**Saccharomyces cerevisiae STU1 (Protein STU1)**

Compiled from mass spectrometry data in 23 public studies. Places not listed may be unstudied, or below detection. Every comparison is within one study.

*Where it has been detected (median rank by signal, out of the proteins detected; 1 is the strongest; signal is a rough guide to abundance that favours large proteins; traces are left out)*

- meiotic cells; rank 1100 of 2600 (1 study)
- cultured cells; rank 2000 of 3900 (18 studies, middle half 1800 to 2300)

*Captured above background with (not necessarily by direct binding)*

- anti-GFP pull-downs from Saccharomyces cerevisiae cells expressing GFP or GFP-Sgt1; GFP-Sgt1 pull-down vs GFP alone, at 30 °C: 2.2× (n=4)
- anti-GFP pull-downs from Saccharomyces cerevisiae cells expressing GFP or GFP-Sgt1; GFP-Sgt1 pull-down vs GFP alone, after heat shock at 42 °C for 30 min: 2× (n=4)
- affinity purifications of Sgo1-6His-3Flag from Saccharomyces cerevisiae cells arrested in benomyl vs affinity purifications from Saccharomyces cerevisiae cells arrested in benomyl; Sgo1-6His-3Flag pull-down vs untagged control: quantified only in wild-type Sgo1 (n=3)

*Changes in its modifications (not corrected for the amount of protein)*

- S1000 phosphorylation (P38198): Saccharomyces cerevisiae cells grown in synthetic dextrose complete medium; rapamycin for 1 h vs untreated, in npr1 deletion cells: 3.7× higher (n=3)
- S1001 phosphorylation (P38198): Saccharomyces cerevisiae cells grown in synthetic dextrose complete medium; rapamycin for 1 h vs untreated, in npr1 deletion cells: 2.9× higher (n=3)
- S1001 phosphorylation (P38198): Saccharomyces cerevisiae wild-type cells grown in synthetic dextrose complete medium; nitrogen starvation vs exponential growth, wild type: 1.5× higher (n=6)
- S1077 phosphorylation (P38198): Saccharomyces cerevisiae wild-type cells grown in synthetic dextrose complete medium; nitrogen starvation vs exponential growth, wild type: 3.7× lower (n=6)
- S497 phosphorylation (P38198): Saccharomyces cerevisiae cells grown in synthetic dextrose complete medium; rim15 deletion vs wild type, both treated with rapamycin for 1 h: 2.6× higher (n=3)
- S578 phosphorylation (P38198): Saccharomyces cerevisiae cells grown in synthetic dextrose complete medium; rapamycin for 1 h vs untreated, in npr1 deletion cells: 2.6× higher (n=3)
- S584 phosphorylation (P38198): Saccharomyces cerevisiae cells grown in synthetic dextrose complete medium; rapamycin for 1 h vs untreated, in npr1 deletion cells: 2.1× higher (n=3)
- S584 phosphorylation (P38198): Saccharomyces cerevisiae wild-type cells grown in synthetic dextrose complete medium; nitrogen starvation vs exponential growth, wild type: 3.7× lower (n=6)
- S741 phosphorylation (P38198): Saccharomyces cerevisiae wild-type cells grown in synthetic dextrose complete medium; nitrogen starvation vs exponential growth, wild type: 2.4× lower (n=6)
- S744 phosphorylation (P38198): Saccharomyces cerevisiae wild-type cells grown in synthetic dextrose complete medium; nitrogen starvation vs exponential growth, wild type: 1.6× lower (n=6)
- S745 phosphorylation (P38198): Saccharomyces cerevisiae cells grown in synthetic dextrose complete medium; rim15 deletion vs wild type, both treated with rapamycin for 1 h: 2.6× lower (n=3)
- S87 and/or S88 phosphorylation (P38198): Saccharomyces cerevisiae cells grown in SD medium; 8 days of starvation vs exponential growth, both untreated: 4.4× lower (n=3)
- T1047 phosphorylation (P38198): Saccharomyces cerevisiae wild-type cells grown in synthetic dextrose complete medium; nitrogen starvation vs exponential growth, wild type: 2× lower (n=6)
- T1080 phosphorylation (P38198): Saccharomyces cerevisiae wild-type cells grown in synthetic dextrose complete medium; nitrogen starvation vs exponential growth, wild type: 1.7× lower (n=6)
- T1134 phosphorylation (P38198): Saccharomyces cerevisiae wild-type cells grown in synthetic dextrose complete medium; nitrogen starvation vs exponential growth, wild type: 2.2× lower (n=6)